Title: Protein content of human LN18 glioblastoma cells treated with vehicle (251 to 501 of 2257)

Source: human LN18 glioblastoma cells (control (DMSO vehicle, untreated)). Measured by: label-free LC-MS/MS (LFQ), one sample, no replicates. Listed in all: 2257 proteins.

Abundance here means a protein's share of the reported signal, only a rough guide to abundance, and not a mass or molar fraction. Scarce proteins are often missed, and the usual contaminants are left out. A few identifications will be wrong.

gene	name	share (%)
SLC3A2	Amino acid transporter heavy chain SLC3A2	0.076
RPL14	Large ribosomal subunit protein eL14	0.075
PCBP1	Poly(rC)-binding protein 1	0.075
VCP	Transitional endoplasmic reticulum ATPase	0.075
EIF4A3	Eukaryotic initiation factor 4A-III	0.074
RAB1B	Ras-related protein Rab-1B	0.074
RPS24	Small ribosomal subunit protein eS24	0.074
TXNRD1	Thioredoxin reductase 1, cytoplasmic	0.074
PSMD3	26S proteasome non-ATPase regulatory subunit 3	0.073
SRSF7	Serine/arginine-rich splicing factor 7	0.073
MRTO4	mRNA turnover protein 4 homolog	0.072
YWHAH	14-3-3 protein eta	0.072
UBXN1	UBX domain-containing protein 1	0.072
G3BP1	Ras GTPase-activating protein-binding protein 1	0.072
TPT1	Translationally-controlled tumor protein	0.071
NACA	Nascent polypeptide-associated complex subunit alpha, muscle-specific form	0.071
SNRPD3	Small nuclear ribonucleoprotein Sm D3	0.071
RPS10/RPS10P5	Small ribosomal subunit protein eS10	0.07
HSPA4	Heat shock 70 kDa protein 4	0.07
DNAJA2	DnaJ homolog subfamily A member 2	0.07
PTMA	Prothymosin alpha	0.069
AARS1	Alanine--tRNA ligase, cytoplasmic	0.069
RBBP4	Histone-binding protein RBBP4	0.069
CAP1	Adenylyl cyclase-associated protein 1	0.068
EIF2S1	Eukaryotic translation initiation factor 2 subunit 1	0.068
XRCC6	X-ray repair cross-complementing protein 6	0.068
MTPN	Myotrophin	0.068
ACTN1	Alpha-actinin-1	0.067
RAD23B	UV excision repair protein RAD23 homolog B	0.067
SNRPF	Small nuclear ribonucleoprotein F	0.067
FKBP1A	Peptidyl-prolyl cis-trans isomerase FKBP1A	0.067
SNRNP70	U1 small nuclear ribonucleoprotein 70 kDa	0.067
HSPB1	Heat shock protein beta-1	0.066
NUDC	Nuclear migration protein nudC	0.066
PSMD2	26S proteasome non-ATPase regulatory subunit 2	0.066
PAICS	Bifunctional phosphoribosylaminoimidazole carboxylase/phosphoribosylaminoimidazole succinocarboxamide synthetase	0.066
GARS1	Glycine--tRNA ligase	0.065
ILF3	Interleukin enhancer-binding factor 3	0.065
SRP14	Signal recognition particle 14 kDa protein	0.064
ANXA6	Annexin A6	0.064
EIF3E	Eukaryotic translation initiation factor 3 subunit E	0.064
PRDX6	Peroxiredoxin-6	0.063
SRSF3	Serine/arginine-rich splicing factor 3	0.063
CNN3	Calponin-3	0.063
TXNDC5	Thioredoxin domain-containing protein 5	0.063
TLN1	Talin-1	0.062
COX4I1	Cytochrome c oxidase subunit 4 isoform 1, mitochondrial	0.062
SRSF6	Serine/arginine-rich splicing factor 6	0.062
TRIM28	Transcription intermediary factor 1-beta	0.062
IPO5	Importin-5	0.062
UBE2V1	Ubiquitin-conjugating enzyme E2 variant 1	0.062
RPS17	Small ribosomal subunit protein eS17	0.061
B2M	Beta-2-microglobulin	0.061
VDAC1	Non-selective voltage-gated ion channel VDAC1	0.061
PHB2	Prohibitin-2	0.06
BZW1	eIF5-mimic protein 2	0.06
KHSRP	Far upstream element-binding protein 2	0.059
MAPRE1	Microtubule-associated protein RP/EB family member 1	0.059
TUBB6	Tubulin beta-6 chain	0.059
PSMA6	Proteasome subunit alpha type-6	0.059
GSTP1	Glutathione S-transferase P	0.059
RCN1	Reticulocalbin-1	0.059
CLTA	Clathrin light chain A	0.059
ANP32A	Acidic leucine-rich nuclear phosphoprotein 32 family member A	0.058
BANF1	Barrier-to-autointegration factor	0.058
HLTF	Helicase-like transcription factor	0.058
ACTR3	Actin-related protein 3	0.057
PSAP	Prosaposin	0.057
DDX39B	Spliceosome RNA helicase DDX39B	0.057
S100A10	Protein S100-A10	0.057
GLO1	Lactoylglutathione lyase	0.056
MDH1	Malate dehydrogenase, cytoplasmic	0.056
DARS1	Aspartate--tRNA ligase, cytoplasmic	0.056
PPP1R12A	Protein phosphatase 1 regulatory subunit 12A	0.056
CCT7	T-complex protein 1 subunit eta	0.056
FASN	Fatty acid synthase	0.056
RPLP0/RPLP0P6	Large ribosomal subunit protein uL10	0.055
GOT2	Aspartate aminotransferase, mitochondrial	0.055
GNAI2	Guanine nucleotide-binding protein G(i) subunit alpha-2	0.055
EEF1B2	Elongation factor 1-beta	0.055
PSMA4	Proteasome subunit alpha type-4	0.055
FHL1	Four and a half LIM domains protein 1	0.055
BCAP31	B-cell receptor-associated protein 31	0.054
EIF3I	Eukaryotic translation initiation factor 3 subunit I	0.054
PSMC2	26S proteasome regulatory subunit 7	0.054
PGD	6-phosphogluconate dehydrogenase, decarboxylating	0.052
ATP5F1A	ATP synthase F(1) complex subunit alpha, mitochondrial	0.052
RPS23	Small ribosomal subunit protein uS12	0.052
RPN1	Dolichyl-diphosphooligosaccharide--protein glycosyltransferase subunit 1	0.052
PGRMC1	Membrane-associated progesterone receptor component 1	0.051
RPS5	Small ribosomal subunit protein uS7	0.051
RPL28	Large ribosomal subunit protein eL28	0.051
IQGAP1	Ras GTPase-activating-like protein IQGAP1	0.05
EIF3C/EIF3CL	Eukaryotic translation initiation factor 3 subunit C	0.05
CORO1C	Coronin-1C	0.05
PHB1	Prohibitin 1	0.05
SLC2A1	Solute carrier family 2, facilitated glucose transporter member 1	0.049
HNRNPL	Heterogeneous nuclear ribonucleoprotein L	0.049
WDR1	WD repeat-containing protein 1	0.049
RAB5C	Ras-related protein Rab-5C	0.049
PSME1	Proteasome activator complex subunit 1	0.049
DHX9	ATP-dependent RNA helicase A	0.049
ST13/ST13P5/ST13P4	Hsc70-interacting protein	0.049
CDC42	Cell division control protein 42 homolog	0.049
PHGDH	D-3-phosphoglycerate dehydrogenase	0.048
ARF4	ADP-ribosylation factor 4	0.048
RPS15	Small ribosomal subunit protein uS19	0.048
PTBP1	Polypyrimidine tract-binding protein 1	0.048
PSMA3	Proteasome subunit alpha type-3	0.048
CAVIN1	Caveolae-associated protein 1	0.048
IMMT	MICOS complex subunit MIC60	0.047
OAT	Ornithine aminotransferase, mitochondrial	0.047
FBL	rRNA 2'-O-methyltransferase fibrillarin	0.047
TBCA	Tubulin-specific chaperone A	0.047
CCT2	T-complex protein 1 subunit beta	0.047
FUBP1	Far upstream element-binding protein 1	0.047
RUVBL1	RuvB-like 1	0.047
MARCKS	Myristoylated alanine-rich C-kinase substrate	0.047
DCTPP1	dCTP pyrophosphatase 1	0.046
LRPPRC	Leucine-rich PPR motif-containing protein, mitochondrial	0.046
SLC7A5	Large neutral amino acids transporter small subunit 1	0.046
RPL18A	Large ribosomal subunit protein eL20	0.046
MATR3	Matrin-3	0.046
HPCAL1	Hippocalcin-like protein 1	0.046
RAB11B/RAB11A	Ras-related protein Rab-11B	0.046
ACTR2	Actin-related protein 2	0.046
RBM8A	RNA-binding protein 8A	0.046
DLD	Dihydrolipoyl dehydrogenase, mitochondrial	0.046
EIF4B	Eukaryotic translation initiation factor 4B	0.046
NASP	Nuclear autoantigenic sperm protein	0.046
NAA10	N-alpha-acetyltransferase 10	0.045
DDX3X	ATP-dependent RNA helicase DDX3X	0.045
COPG1	Coatomer subunit gamma-1	0.045
HARS1	Histidine--tRNA ligase, cytoplasmic	0.045
CYCS	Cytochrome c	0.045
KHDRBS1	KH domain-containing, RNA-binding, signal transduction-associated protein 1	0.045
PSMD6	26S proteasome non-ATPase regulatory subunit 6	0.045
EMD	Emerin	0.045
QARS1	Glutamine--tRNA ligase	0.044
DNAJA1	DnaJ homolog subfamily A member 1	0.044
STRAP	Serine-threonine kinase receptor-associated protein	0.043
RPL9	Large ribosomal subunit protein uL6	0.043
SHMT2	Serine hydroxymethyltransferase, mitochondrial	0.043
LUC7L2	Putative RNA-binding protein Luc7-like 2	0.043
PRKDC	DNA-dependent protein kinase catalytic subunit	0.043
PDAP1	28 kDa heat- and acid-stable phosphoprotein	0.043
MAT2A	S-adenosylmethionine synthase isoform type-2	0.043
PEA15	Astrocytic phosphoprotein PEA-15	0.043
CLIC4	Chloride intracellular channel protein 4	0.043
BLVRB	Flavin reductase (NADPH)	0.043
UBA1	Ubiquitin-like modifier-activating enzyme 1	0.042
GSTM3	Glutathione S-transferase Mu 3	0.042
NAMPT	Nicotinamide phosphoribosyltransferase	0.042
PPME1	Protein phosphatase methylesterase 1	0.042
AHSA1	Activator of 90 kDa heat shock protein ATPase homolog 1	0.042
HNRNPAB	Heterogeneous nuclear ribonucleoprotein A/B	0.042
PDCD5	Programmed cell death protein 5	0.042
MTHFD2	Bifunctional methylenetetrahydrofolate dehydrogenase/cyclohydrolase, mitochondrial	0.042
GLUD1/GLUD2	Glutamate dehydrogenase 1, mitochondrial	0.042
GSPT1	Eukaryotic peptide chain release factor GTP-binding subunit ERF3A	0.042
ERP29	Endoplasmic reticulum resident protein 29	0.041
TOP1	DNA topoisomerase 1	0.041
MRPL12	Large ribosomal subunit protein bL12m	0.041
MCM3	DNA replication licensing factor MCM3	0.041
TARS1	Threonine--tRNA ligase 1, cytoplasmic	0.041
TYMS	Thymidylate synthase	0.041
CAPZA2	F-actin-capping protein subunit alpha-2	0.041
TPD52L2	Tumor protein D54	0.041
TRA2B	Transformer-2 protein homolog beta	0.04
DEK	Protein DEK	0.04
EFHD2	EF-hand domain-containing protein D2	0.04
LBR	Delta(14)-sterol reductase LBR	0.04
PSMA7	Proteasome subunit alpha type-7	0.04
SNU13	NHP2-like protein 1	0.04
FSCN1	Fascin	0.04
RPL37A	Large ribosomal subunit protein eL43	0.039
EIF2S3/EIF2S3B	Eukaryotic translation initiation factor 2 subunit 3	0.039
DDX21	Nucleolar RNA helicase 2	0.039
GNB2	Guanine nucleotide-binding protein G(I)/G(S)/G(T) subunit beta-2	0.039
ELAVL1	ELAV-like protein 1	0.039
CKAP4	Cytoskeleton-associated protein 4	0.039
RPL38	Large ribosomal subunit protein eL38	0.039
EIF3L	Eukaryotic translation initiation factor 3 subunit L	0.039
NUTF2	Nuclear transport factor 2	0.039
SCRN1	Secernin-1	0.039
DHX15	ATP-dependent RNA helicase DHX15	0.039
CPSF7	Cleavage and polyadenylation specificity factor subunit 7	0.039
OSGEP	tRNA N6-adenosine threonylcarbamoyltransferase	0.039
PSMD11	26S proteasome non-ATPase regulatory subunit 11	0.039
PSAT1	Phosphoserine aminotransferase	0.039
CYC1	Cytochrome c1, heme protein, mitochondrial	0.038
PSMD8	26S proteasome non-ATPase regulatory subunit 8	0.038
RUVBL2	RuvB-like 2	0.038
CACYBP	Calcyclin-binding protein	0.038
RALY	RNA-binding protein Raly	0.038
PFN2	Profilin-2	0.038
ARPC3	Actin-related protein 2/3 complex subunit 3	0.038
SEC61A1/SEC61A2	Protein transport protein Sec61 subunit alpha isoform 1	0.037
ARPC4	Actin-related protein 2/3 complex subunit 4	0.037
ARCN1	Coatomer subunit delta	0.037
IPO7	Importin-7	0.037
CDC37	Hsp90 co-chaperone Cdc37	0.037
SSR4	Translocon-associated protein subunit delta	0.037
HMGA1	High mobility group protein HMG-I/HMG-Y	0.037
STUB1	E3 ubiquitin-protein ligase CHIP	0.037
PPP2R1A	Serine/threonine-protein phosphatase 2A 65 kDa regulatory subunit A alpha isoform	0.037
ARPC2	Actin-related protein 2/3 complex subunit 2	0.037
EIF3B	Eukaryotic translation initiation factor 3 subunit B	0.037
VAPA	Vesicle-associated membrane protein-associated protein A	0.037
PRDX2	Peroxiredoxin-2	0.036
CTSD	Cathepsin D	0.036
CLTB	Clathrin light chain B	0.036
DYNLL2	Dynein light chain 2, cytoplasmic	0.036
SUPT16H	FACT complex subunit SPT16	0.036
SF3B2	Splicing factor 3B subunit 2	0.036
PSMB6	Proteasome subunit beta type-6	0.036
VARS1	Valine--tRNA ligase	0.036
EIF3M	Eukaryotic translation initiation factor 3 subunit M	0.036
PRMT1	Protein arginine N-methyltransferase 1	0.036
RCC2	Protein RCC2	0.036
SF1	Splicing factor 1	0.035
GNB1	Guanine nucleotide-binding protein G(I)/G(S)/G(T) subunit beta-1	0.035
VPS29	Vacuolar protein sorting-associated protein 29	0.035
CRYZ	Quinone oxidoreductase	0.035
ELOB	Elongin-B	0.035
VDAC2	Non-selective voltage-gated ion channel VDAC2	0.035
PRPS1	Ribose-phosphate pyrophosphokinase 1	0.035
DIAPH1	Protein diaphanous homolog 1	0.035
KRT18	Keratin, type I cytoskeletal 18	0.035
PLIN3	Perilipin-3	0.035
SLC1A5	Neutral amino acid transporter B(0)	0.035
MTHFD1L	Monofunctional C1-tetrahydrofolate synthase, mitochondrial	0.035
FEN1	Flap endonuclease 1	0.035
CUL5	Cullin-5	0.035
PLS3	Plastin-3	0.035
MPHOSPH10	U3 small nucleolar ribonucleoprotein protein MPP10	0.035
SAFB	Scaffold attachment factor B1	0.035
ABCE1	ATP-binding cassette sub-family E member 1	0.035
PSMC3	26S proteasome regulatory subunit 6A	0.035
ETF1	Eukaryotic peptide chain release factor subunit 1	0.034
EWSR1	RNA-binding protein EWS	0.034
KPNA2	Importin subunit alpha-1	0.034
ACLY	ATP-citrate synthase	0.034
ILF2	Interleukin enhancer-binding factor 2	0.034
NAA15	N-alpha-acetyltransferase 15, NatA auxiliary subunit	0.034
RARS1	Arginine--tRNA ligase, cytoplasmic	0.034
PRPF19	Pre-mRNA-processing factor 19	0.034
PDCD6IP	Programmed cell death 6-interacting protein	0.034
CAPNS1	Calpain small subunit 1	0.034
ASNS	Asparagine synthetase [glutamine-hydrolyzing]	0.034
HNRNPDL	Heterogeneous nuclear ribonucleoprotein D-like	0.034